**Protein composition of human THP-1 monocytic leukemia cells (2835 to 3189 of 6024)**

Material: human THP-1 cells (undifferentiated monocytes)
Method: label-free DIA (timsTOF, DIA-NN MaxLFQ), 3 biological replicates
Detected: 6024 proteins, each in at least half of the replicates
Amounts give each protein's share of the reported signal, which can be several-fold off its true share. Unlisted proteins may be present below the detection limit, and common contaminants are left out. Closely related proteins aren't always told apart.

2835. ISOC1 Isochorismatase domain-containing protein 1 | 36 ppm
2836. MRPL28 Large ribosomal subunit protein bL28m | 36 ppm
2837. MRC2 C-type mannose receptor 2 | 36 ppm
2838. NSUN5 28S rRNA (cytosine-C(5))-methyltransferase | 36 ppm
2839. EMC8 ER membrane protein complex subunit 8 | 36 ppm
2840. ZNF598 E3 ubiquitin-protein ligase ZNF598 | 36 ppm
2841. STX4 Syntaxin-4 | 36 ppm
2842. FAM136A Protein FAM136A | 36 ppm
2843. FN3KRP Ketosamine-3-kinase | 36 ppm
2844. E2F4 Transcription factor E2F4 | 36 ppm
2845. CHMP3 Charged multivesicular body protein 3 | 36 ppm
2846. SCAF11 Protein SCAF11 | 36 ppm
2847. OGFOD1 Prolyl 3-hydroxylase OGFOD1 | 36 ppm
2848. CD84 SLAM family member 5 | 36 ppm
2849. MRPL2 Large ribosomal subunit protein uL2m | 36 ppm
2850. MORC2 ATPase MORC2 | 36 ppm
2851. AAK1 AP2-associated protein kinase 1 | 36 ppm
2852. FCGR2A Low affinity immunoglobulin gamma Fc region receptor II-a | 36 ppm
2853. PRSS12 Neurotrypsin | 36 ppm
2854. MT-ATP8 ATP synthase F(0) complex subunit 8 | 36 ppm, found in 2 of 3
2855. ANAPC4 Anaphase-promoting complex subunit 4 | 36 ppm
2856. PIK3C3 Phosphatidylinositol 3-kinase catalytic subunit type 3 | 36 ppm
2857. ACOT9 Acyl-coenzyme A thioesterase 9, mitochondrial | 36 ppm
2858. EZH2 Histone-lysine N-methyltransferase EZH2 | 36 ppm
2859. FGD3 FYVE, RhoGEF and PH domain-containing protein 3 | 36 ppm
2860. CTPS2 CTP synthase 2 | 36 ppm
2861. TRMT1 tRNA (guanine(26)-N(2))-dimethyltransferase | 36 ppm
2862. C8orf33 UPF0488 protein C8orf33 | 36 ppm
2863. SHC1 SHC-transforming protein 1 | 36 ppm
2864. ORC2 Origin recognition complex subunit 2 | 36 ppm
2865. REPS1 RalBP1-associated Eps domain-containing protein 1 | 36 ppm
2866. CMTR1 Cap-specific mRNA (nucleoside-2'-O-)-methyltransferase 1 | 36 ppm
2867. CRACR2A EF-hand calcium-binding domain-containing protein 4B | 36 ppm
2868. RDH11 Retinol dehydrogenase 11 | 36 ppm
2869. CTSH Pro-cathepsin H | 36 ppm
2870. LPCAT1 Lysophosphatidylcholine acyltransferase 1 | 36 ppm
2871. SLC25A22 Mitochondrial glutamate carrier 1 | 36 ppm
2872. MMTAG2 Multiple myeloma tumor-associated protein 2 | 36 ppm
2873. RNASEH2B Ribonuclease H2 subunit B | 36 ppm
2874. MCCC1 Methylcrotonoyl-CoA carboxylase subunit alpha, mitochondrial | 36 ppm
2875. RBMS1 RNA-binding motif, single-stranded-interacting protein 1 | 36 ppm
2876. POLR3A DNA-directed RNA polymerase III subunit RPC1 | 36 ppm
2877. AKAP17A A-kinase anchor protein 17A | 36 ppm
2878. LARP7 La-related protein 7 | 36 ppm
2879. PLGRKT Plasminogen receptor (KT) | 36 ppm
2880. WRNIP1 ATPase WRNIP1 | 36 ppm
2881. ABCD1 ATP-binding cassette sub-family D member 1 | 36 ppm
2882. TOX4 TOX high mobility group box family member 4 | 36 ppm
2883. VMA22 Vacuolar ATPase assembly protein VMA22 | 36 ppm
2884. UBE4B Ubiquitin conjugation factor E4 B | 36 ppm
2885. PLA2G4A Cytosolic phospholipase A2 | 35 ppm
2886. MSRB2 Methionine-R-sulfoxide reductase B2, mitochondrial | 35 ppm
2887. MRPL16 Large ribosomal subunit protein uL16m | 35 ppm
2888. ELP1 Elongator complex protein 1 | 35 ppm
2889. HS1BP3 HCLS1-binding protein 3 | 35 ppm
2890. WASHC4 WASH complex subunit 4 | 35 ppm
2891. ADPRS ADP-ribosylhydrolase ARH3 | 35 ppm
2892. PRPF39 Pre-mRNA-processing factor 39 | 35 ppm
2893. EXOC7 Exocyst complex component 7 | 35 ppm
2894. LIMD2 LIM domain-containing protein 2 | 35 ppm
2895. YY1 Transcriptional repressor protein YY1 | 35 ppm
2896. RXRB Retinoic acid receptor RXR-beta | 35 ppm
2897. PAPSS1 Bifunctional 3'-phosphoadenosine 5'-phosphosulfate synthase 1 | 35 ppm
2898. HNRNPLL Heterogeneous nuclear ribonucleoprotein L-like | 35 ppm
2899. MRPL47 Large ribosomal subunit protein uL29m | 35 ppm
2900. EDEM3 ER degradation-enhancing alpha-mannosidase-like protein 3 | 35 ppm
2901. PCYOX1L Prenylcysteine oxidase 1-like | 35 ppm
2902. MAP1LC3B2/MAP1LC3B Microtubule-associated protein 1 light chain 3 beta 2 | 35 ppm
2903. SPG21 Maspardin | 35 ppm
2904. PPP1R8 Nuclear inhibitor of protein phosphatase 1 | 35 ppm
2905. ZNF622 Cytoplasmic 60S subunit biogenesis factor ZNF622 | 35 ppm
2906. STUB1 E3 ubiquitin-protein ligase CHIP | 35 ppm
2907. EXOC6 Exocyst complex component 6 | 35 ppm
2908. DNAJB12 DnaJ homolog subfamily B member 12 | 35 ppm
2909. DOCK11 Dedicator of cytokinesis protein 11 | 35 ppm
2910. SATB2 DNA-binding protein SATB2 | 35 ppm
2911. ARMT1 Damage-control phosphatase ARMT1 | 35 ppm
2912. NOL6 Nucleolar protein 6 | 35 ppm
2913. GMEB2 Glucocorticoid modulatory element-binding protein 2 | 35 ppm
2914. MPI Mannose-6-phosphate isomerase | 35 ppm
2915. INTS11 Integrator complex subunit 11 | 35 ppm
2916. GGT1 Glutathione hydrolase 1 proenzyme | 35 ppm
2917. BAG4 BAG family molecular chaperone regulator 4 | 35 ppm
2918. CDKN2C Cyclin-dependent kinase 4 inhibitor C | 35 ppm
2919. SMAD2 Mothers against decapentaplegic homolog 2 | 35 ppm
2920. APPL1 DCC-interacting protein 13-alpha | 35 ppm
2921. CD70 CD70 antigen | 35 ppm
2922. TLE3 Transducin-like enhancer protein 3 | 35 ppm
2923. SLC27A2 Long-chain fatty acid transport protein 2 | 35 ppm
2924. RIC8A Chaperone Ric-8A | 35 ppm
2925. STAT2 Signal transducer and activator of transcription 2 | 35 ppm
2926. TMEM214 Transmembrane protein 214 | 35 ppm
2927. USP11 Ubiquitin carboxyl-terminal hydrolase 11 | 35 ppm
2928. LIG1 DNA ligase 1 | 35 ppm
2929. CDKN2AIP CDKN2A-interacting protein | 35 ppm
2930. DNAJC13 DnaJ homolog subfamily C member 13 | 35 ppm
2931. AAMP Angio-associated migratory cell protein | 35 ppm
2932. ZMYM3 Zinc finger MYM-type protein 3 | 35 ppm
2933. RASA3 Ras GTPase-activating protein 3 | 35 ppm
2934. ALOX5AP Arachidonate 5-lipoxygenase-activating protein | 35 ppm, found in 2 of 3
2935. SESN2 Sestrin-2 | 35 ppm
2936. ABCC1 Multidrug resistance-associated protein 1 | 35 ppm
2937. PPP1R3G Protein phosphatase 1 regulatory subunit 3G | 35 ppm
2938. ASPSCR1 Tether containing UBX domain for GLUT4 | 35 ppm
2939. PPIP5K2 Inositol hexakisphosphate and diphosphoinositol-pentakisphosphate kinase 2 | 35 ppm
2940. NMD3 60S ribosomal export protein NMD3 | 34 ppm
2941. KIAA0930 Uncharacterized protein KIAA0930 | 34 ppm
2942. AATF Protein AATF | 34 ppm
2943. TMEM205 Transmembrane protein 205 | 34 ppm
2944. DYNC1LI2 Cytoplasmic dynein 1 light intermediate chain 2 | 34 ppm
2945. ACTBL2 Beta-actin-like protein 2 | 34 ppm
2946. MNAT1 CDK-activating kinase assembly factor MAT1 | 34 ppm
2947. NBN Nibrin | 34 ppm
2948. KIF2C Kinesin-like protein KIF2C | 34 ppm
2949. GMDS GDP-mannose 4,6 dehydratase | 34 ppm
2950. KIFC1 Kinesin-like protein KIFC1 | 34 ppm
2951. CD93 Complement component C1q receptor | 34 ppm
2952. NOL10 Nucleolar protein 10 | 34 ppm
2953. CNOT10 CCR4-NOT transcription complex subunit 10 | 34 ppm
2954. RPUSD2 Pseudouridylate synthase RPUSD2 | 34 ppm
2955. CD9 CD9 antigen | 34 ppm
2956. WBP4 WW domain-binding protein 4 | 34 ppm
2957. ADAP1 Arf-GAP with dual PH domain-containing protein 1 | 34 ppm
2958. COMMD7 COMM domain-containing protein 7 | 34 ppm
2959. PRKRA Interferon-inducible double-stranded RNA-dependent protein kinase activator A | 34 ppm
2960. ASDURF ASNSD1 upstream open reading frame protein | 34 ppm
2961. HINT3 Adenosine 5'-monophosphoramidase HINT3 | 34 ppm
2962. METTL13 eEF1A lysine and N-terminal methyltransferase | 34 ppm
2963. ATP1B1 Sodium/potassium-transporting ATPase subunit beta-1 | 34 ppm
2964. CAMK2D Calcium/calmodulin-dependent protein kinase type II subunit delta | 34 ppm
2965. UPF3B Regulator of nonsense transcripts 3B | 34 ppm
2966. RDH13 Retinol dehydrogenase 13 | 34 ppm
2967. POLR1G DNA-directed RNA polymerase I subunit RPA34 | 34 ppm
2968. KPNA1 Importin subunit alpha-5 | 34 ppm
2969. PDPR Pyruvate dehydrogenase phosphatase regulatory subunit, mitochondrial | 34 ppm
2970. TMED8 Protein TMED8 | 34 ppm
2971. SNAP29 Synaptosomal-associated protein 29 | 34 ppm
2972. TGS1 Trimethylguanosine synthase | 34 ppm
2973. BCAR1 Breast cancer anti-estrogen resistance protein 1 | 34 ppm
2974. PLIN2 Perilipin-2 | 34 ppm
2975. WDR48 WD repeat-containing protein 48 | 34 ppm
2976. FADS1 Acyl-CoA (8-3)-desaturase | 34 ppm
2977. POU2F1 POU domain, class 2, transcription factor 1 | 34 ppm
2978. EED Polycomb protein EED | 34 ppm
2979. EEFSEC Selenocysteine-specific elongation factor | 34 ppm
2980. RNF214 RING finger protein 214 | 34 ppm
2981. CBS Cystathionine beta-synthase | 34 ppm
2982. TMEM263 Transmembrane protein 263 | 34 ppm
2983. LYSMD2 LysM and putative peptidoglycan-binding domain-containing protein 2 | 34 ppm
2984. RIMOC1 RAB7A-interacting MON1-CCZ1 complex subunit 1 | 34 ppm
2985. HMGN2 Non-histone chromosomal protein HMG-17 | 33 ppm
2986. ALG11 GDP-Man:Man(3)GlcNAc(2)-PP-Dol alpha-1,2-mannosyltransferase | 33 ppm
2987. TMEM160 Transmembrane protein 160 | 33 ppm
2988. GOLIM4 Golgi integral membrane protein 4 | 33 ppm
2989. RHOT1 Mitochondrial Rho GTPase 1 | 33 ppm
2990. UBXN7 UBX domain-containing protein 7 | 33 ppm
2991. WTAP Pre-mRNA-splicing regulator WTAP | 33 ppm
2992. DPY19L1 Protein C-mannosyl-transferase DPY19L1 | 33 ppm
2993. BCL2L13 Bcl-2-like protein 13 | 33 ppm
2994. RILPL2 RILP-like protein 2 | 33 ppm
2995. APOOL MICOS complex subunit MIC27 | 33 ppm
2996. EXOC2 Exocyst complex component 2 | 33 ppm
2997. OTUD6B Deubiquitinase OTUD6B | 33 ppm
2998. MYB Transcriptional activator Myb | 33 ppm
2999. SLC27A3 Long-chain fatty acid transport protein 3 | 33 ppm
3000. LILRB4 Leukocyte immunoglobulin-like receptor subfamily B member 4 | 33 ppm
3001. EEF2K Eukaryotic elongation factor 2 kinase | 33 ppm
3002. GLRX5 Glutaredoxin-related protein 5, mitochondrial | 33 ppm
3003. HECTD1 E3 ubiquitin-protein ligase HECTD1 | 33 ppm
3004. KATNA1 Katanin p60 ATPase-containing subunit A1 | 33 ppm
3005. MED12 Mediator of RNA polymerase II transcription subunit 12 | 33 ppm
3006. ASAH1 Acid ceramidase | 33 ppm
3007. MYD88 Myeloid differentiation primary response protein MyD88 | 33 ppm
3008. PPP4R3B Serine/threonine-protein phosphatase 4 regulatory subunit 3B | 33 ppm
3009. GNL1 Guanine nucleotide-binding protein-like 1 | 33 ppm
3010. RNF2 E3 ubiquitin-protein ligase RING2 | 33 ppm
3011. DHX38 Pre-mRNA-splicing factor ATP-dependent RNA helicase PRP16 | 33 ppm
3012. GYS1 Glycogen [starch] synthase, muscle | 33 ppm
3013. TRAF3IP3 TRAF3-interacting JNK-activating modulator | 33 ppm
3014. VIPAS39 Spermatogenesis-defective protein 39 homolog | 33 ppm
3015. RPS6KA3 Ribosomal protein S6 kinase alpha-3 | 33 ppm
3016. TOE1 Target of EGR1 protein 1 | 33 ppm
3017. VIRMA Protein virilizer homolog | 33 ppm
3018. DCTN4 Dynactin subunit 4 | 33 ppm
3019. IMP3 U3 small nucleolar ribonucleoprotein protein IMP3 | 33 ppm
3020. CKS1B Cyclin-dependent kinases regulatory subunit 1 | 33 ppm
3021. PTPRE Receptor-type tyrosine-protein phosphatase epsilon | 33 ppm
3022. SRGN Serglycin | 33 ppm
3023. NDUFS8 NADH dehydrogenase [ubiquinone] iron-sulfur protein 8, mitochondrial | 33 ppm
3024. MRPL3 Large ribosomal subunit protein uL3m | 33 ppm
3025. AVEN Cell death regulator Aven | 33 ppm
3026. AGPAT5 1-acyl-sn-glycerol-3-phosphate acyltransferase epsilon | 33 ppm
3027. EIPR1 EARP and GARP complex-interacting protein 1 | 33 ppm
3028. MAPRE2 Microtubule-associated protein RP/EB family member 2 | 33 ppm
3029. ZNF638 Zinc finger protein 638 | 33 ppm
3030. ARMC8 Armadillo repeat-containing protein 8 | 32 ppm
3031. REL Proto-oncogene c-Rel | 32 ppm
3032. NGLY1 Peptide-N(4)-(N-acetyl-beta-glucosaminyl)asparagine amidase | 32 ppm
3033. BPNT2 Golgi-resident adenosine 3',5'-bisphosphate 3'-phosphatase | 32 ppm
3034. AKAP8 A-kinase anchor protein 8 | 32 ppm
3035. JAGN1 Protein jagunal homolog 1 | 32 ppm
3036. EPN1 Epsin-1 | 32 ppm
3037. ATXN7L3B Ataxin-7-like protein 3B | 32 ppm
3038. NRF1 Nuclear respiratory factor 1 | 32 ppm
3039. FLOT2 Flotillin-2 | 32 ppm
3040. EMC2 ER membrane protein complex subunit 2 | 32 ppm
3041. TIGAR Fructose-2,6-bisphosphatase TIGAR | 32 ppm
3042. GMPPA Mannose-1-phosphate guanylyltransferase regulatory subunit alpha | 32 ppm
3043. GABARAPL2 Gamma-aminobutyric acid receptor-associated protein-like 2 | 32 ppm
3044. RANBP9 Ran-binding protein 9 | 32 ppm
3045. KDM3B Lysine-specific demethylase 3B | 32 ppm
3046. CDC20 Cell division cycle protein 20 homolog | 32 ppm
3047. PIK3R1 Phosphatidylinositol 3-kinase regulatory subunit alpha | 32 ppm
3048. ESF1 ESF1 homolog | 32 ppm
3049. TESC Calcineurin B homologous protein 3 | 32 ppm
3050. BAZ1A Bromodomain adjacent to zinc finger domain protein 1A | 32 ppm
3051. ADI1 Acireductone dioxygenase | 32 ppm
3052. NUDT16L1 Tudor-interacting repair regulator protein | 32 ppm
3053. SEC23A Protein transport protein Sec23A | 32 ppm
3054. MT-CO1 Cytochrome c oxidase subunit 1 | 32 ppm
3055. EHMT1 Histone-lysine N-methyltransferase EHMT1 | 32 ppm
3056. CWC27 Spliceosome-associated protein CWC27 homolog | 32 ppm
3057. SLC4A1AP Kanadaptin | 32 ppm
3058. CUTC Copper homeostasis protein cutC homolog | 32 ppm
3059. VMP1 Vacuole membrane protein 1 | 32 ppm
3060. AP1S1 AP-1 complex subunit sigma-1A | 32 ppm
3061. FANCI Fanconi anemia group I protein | 32 ppm
3062. HCK Tyrosine-protein kinase HCK | 32 ppm
3063. CDC27 Cell division cycle protein 27 homolog | 32 ppm
3064. FBXL12 F-box/LRR-repeat protein 12 | 32 ppm
3065. GOLM2 Protein GOLM2 | 32 ppm
3066. POGLUT3 Protein O-glucosyltransferase 3 | 32 ppm
3067. DMAP1 DNA methyltransferase 1-associated protein 1 | 32 ppm
3068. TMX2 Thioredoxin-related transmembrane protein 2 | 32 ppm
3069. PATL1 Protein PAT1 homolog 1 | 32 ppm
3070. ARFGEF2 Brefeldin A-inhibited guanine nucleotide-exchange protein 2 | 32 ppm
3071. PHF3 PHD finger protein 3 | 32 ppm
3072. MAGED2 Melanoma-associated antigen D2 | 32 ppm
3073. TXLNG Gamma-taxilin | 32 ppm
3074. VPS26B Vacuolar protein sorting-associated protein 26B | 32 ppm
3075. HAUS6 HAUS augmin-like complex subunit 6 | 32 ppm
3076. IFI16 Gamma-interferon-inducible protein 16 | 32 ppm
3077. SPC24 Kinetochore protein Spc24 | 32 ppm
3078. MLC1 Membrane protein MLC1 | 32 ppm
3079. ZPR1 Zinc finger protein ZPR1 | 32 ppm
3080. CENPB Major centromere autoantigen B | 32 ppm
3081. ZC3HC1 Zinc finger C3HC-type protein 1 | 32 ppm
3082. GTPBP1 GTP-binding protein 1 | 32 ppm
3083. HPS5 BLOC-2 complex member HPS5 | 32 ppm
3084. GBF1 Golgi-specific brefeldin A-resistance guanine nucleotide exchange factor 1 | 32 ppm
3085. DNAAF10 Dynein axonemal assembly factor 10 | 32 ppm
3086. LDAH Lipid droplet-associated hydrolase | 32 ppm
3087. CD44 CD44 antigen | 32 ppm
3088. GPX7 Glutathione peroxidase 7 | 32 ppm
3089. DDX51 ATP-dependent RNA helicase DDX51 | 31 ppm
3090. NBAS NBAS subunit of NRZ tethering complex | 31 ppm
3091. BACC1 BPTF-associated chromatin complex component 1 | 31 ppm
3092. DERA Deoxyribose-phosphate aldolase | 31 ppm
3093. VPS33B Vacuolar protein sorting-associated protein 33B | 31 ppm
3094. TPK1 Thiamine pyrophosphokinase 1 | 31 ppm
3095. MON2 Protein MON2 homolog | 31 ppm
3096. EXOSC3 Exosome complex component RRP40 | 31 ppm
3097. PI4K2A Phosphatidylinositol 4-kinase type 2-alpha | 31 ppm
3098. UBR5 E3 ubiquitin-protein ligase UBR5 | 31 ppm
3099. GEMIN4 Gem-associated protein 4 | 31 ppm
3100. SPTB Spectrin beta chain, erythrocytic | 31 ppm
3101. PSMD10 26S proteasome non-ATPase regulatory subunit 10 | 31 ppm
3102. GOLGB1 Golgin subfamily B member 1 | 31 ppm
3103. LUZP1 Leucine zipper protein 1 | 31 ppm
3104. MARCKS Myristoylated alanine-rich C-kinase substrate | 31 ppm
3105. DNAJB6 DnaJ homolog subfamily B member 6 | 31 ppm
3106. RWDD1 RWD domain-containing protein 1 | 31 ppm
3107. STAT6 Signal transducer and activator of transcription 6 | 31 ppm
3108. USP47 Ubiquitin carboxyl-terminal hydrolase 47 | 31 ppm
3109. UBA7 Ubiquitin-like modifier-activating enzyme 7 | 31 ppm
3110. GOLGA3 Golgin subfamily A member 3 | 31 ppm
3111. DOP1B Protein DOP1B | 31 ppm
3112. PBXIP1 Pre-B-cell leukemia transcription factor-interacting protein 1 | 31 ppm
3113. PIP4K2A Phosphatidylinositol 5-phosphate 4-kinase type-2 alpha | 31 ppm
3114. CRK Adapter molecule crk | 31 ppm
3115. EPDR1 Mammalian ependymin-related protein 1 | 31 ppm
3116. SREK1 Splicing regulatory glutamine/lysine-rich protein 1 | 31 ppm
3117. MRPL4 Large ribosomal subunit protein uL4m | 31 ppm
3118. COPG2 Coatomer subunit gamma-2 | 31 ppm
3119. KEAP1 Kelch-like ECH-associated protein 1 | 31 ppm
3120. FYTTD1 UAP56-interacting factor | 31 ppm
3121. C2orf49 Ashwin | 31 ppm
3122. AGO1 Protein argonaute-1 | 31 ppm
3123. PCBP3 Poly(rC)-binding protein 3 | 31 ppm
3124. ACP2 Lysosomal acid phosphatase | 31 ppm
3125. LSG1 Large subunit GTPase 1 homolog | 31 ppm
3126. PSME4 Proteasome activator complex subunit 4 | 31 ppm
3127. PPP1R9B Neurabin-2 | 31 ppm
3128. SIRT2 NAD-dependent protein deacetylase sirtuin-2 | 31 ppm
3129. MBD2 Methyl-CpG-binding domain protein 2 | 31 ppm
3130. GET4 Golgi to ER traffic protein 4 homolog | 31 ppm
3131. RBM5 RNA-binding protein 5 | 31 ppm
3132. MRM3 rRNA methyltransferase 3, mitochondrial | 31 ppm
3133. SMAD4 Mothers against decapentaplegic homolog 4 | 31 ppm
3134. TEX264 Testis-expressed protein 264 | 31 ppm
3135. ARRB1 Beta-arrestin-1 | 31 ppm
3136. SCAMP1 Secretory carrier-associated membrane protein 1 | 31 ppm
3137. NCEH1 Neutral cholesterol ester hydrolase 1 | 31 ppm
3138. RABGAP1L Rab GTPase-activating protein 1-like | 31 ppm
3139. DDI2 Protein DDI1 homolog 2 | 31 ppm
3140. ETFDH Electron transfer flavoprotein-ubiquinone oxidoreductase, mitochondrial | 31 ppm
3141. VAC14 Protein VAC14 homolog | 31 ppm
3142. CYTH4 Cytohesin-4 | 31 ppm
3143. MRPL46 Large ribosomal subunit protein mL46 | 31 ppm
3144. IAH1 Isoamyl acetate-hydrolyzing esterase 1 homolog | 31 ppm
3145. CMSS1 Protein CMSS1 | 31 ppm
3146. NDUFAF2 NADH dehydrogenase [ubiquinone] 1 alpha subcomplex assembly factor 2 | 30 ppm
3147. MTA1 Metastasis-associated protein MTA1 | 30 ppm
3148. IL18 Interleukin-18 | 30 ppm
3149. RER1 Protein RER1 | 30 ppm
3150. TRMT11 tRNA (guanine(10)-N(2))-methyltransferase TRMT11 | 30 ppm
3151. GNE Bifunctional UDP-N-acetylglucosamine 2-epimerase/N-acetylmannosamine kinase | 30 ppm
3152. TMEM70 Transmembrane protein 70, mitochondrial | 30 ppm
3153. LLPH Protein LLP homolog | 30 ppm
3154. SPI1 Transcription factor PU.1 | 30 ppm
3155. SMN1 Survival motor neuron protein | 30 ppm
3156. NELFA Negative elongation factor A | 30 ppm
3157. ALDH3A2 Aldehyde dehydrogenase family 3 member A2 | 30 ppm
3158. MRPL48 Large ribosomal subunit protein mL48 | 30 ppm
3159. TRIM33 E3 ubiquitin-protein ligase TRIM33 | 30 ppm
3160. SSNA1 Microtubule nucleation factor SSNA1 | 30 ppm
3161. PTPN2 Tyrosine-protein phosphatase non-receptor type 2 | 30 ppm
3162. METTL3 N(6)-adenosine-methyltransferase catalytic subunit METTL3 | 30 ppm
3163. GNL3L Guanine nucleotide-binding protein-like 3-like protein | 30 ppm
3164. HPF1 Histone PARylation factor 1 | 30 ppm
3165. HSDL2 Hydroxysteroid dehydrogenase-like protein 2 | 30 ppm
3166. PREPL Prolyl endopeptidase-like | 30 ppm
3167. ZC3H4 Zinc finger CCCH domain-containing protein 4 | 30 ppm
3168. PTPRJ Receptor-type tyrosine-protein phosphatase eta | 30 ppm
3169. USP48 Ubiquitin carboxyl-terminal hydrolase 48 | 30 ppm
3170. MRPS11 Small ribosomal subunit protein uS11m | 30 ppm
3171. SIRPA Tyrosine-protein phosphatase non-receptor type substrate 1 | 30 ppm
3172. NCF4 Neutrophil cytosol factor 4 | 30 ppm
3173. CD58 Lymphocyte function-associated antigen 3 | 30 ppm
3174. HAX1 HCLS1-associated protein X-1 | 30 ppm
3175. HSD17B7 3-keto-steroid reductase/17-beta-hydroxysteroid dehydrogenase 7 | 30 ppm
3176. KNOP1 Lysine-rich nucleolar protein 1 | 30 ppm
3177. GNL2 Nucleolar GTP-binding protein 2 | 30 ppm
3178. KIF4A Chromosome-associated kinesin KIF4A | 30 ppm
3179. DPAGT1 UDP-N-acetylglucosamine--dolichyl-phosphate N-acetylglucosaminephosphotransferase | 30 ppm
3180. MRPS12 Small ribosomal subunit protein uS12m | 30 ppm
3181. LAMP5 Lysosome-associated membrane glycoprotein 5 | 30 ppm
3182. DPYD Dihydropyrimidine dehydrogenase [NADP(+)] | 30 ppm
3183. C2orf76 UPF0538 protein C2orf76 | 30 ppm
3184. CPSF4 Cleavage and polyadenylation specificity factor subunit 4 | 30 ppm
3185. SDSL Serine dehydratase-like | 30 ppm
3186. FNBP1 Formin-binding protein 1 | 30 ppm
3187. DCP1A mRNA-decapping enzyme 1A | 30 ppm
3188. SUMF2 Inactive C-alpha-formylglycine-generating enzyme 2 | 30 ppm
3189. HMG20A High mobility group protein 20A | 30 ppm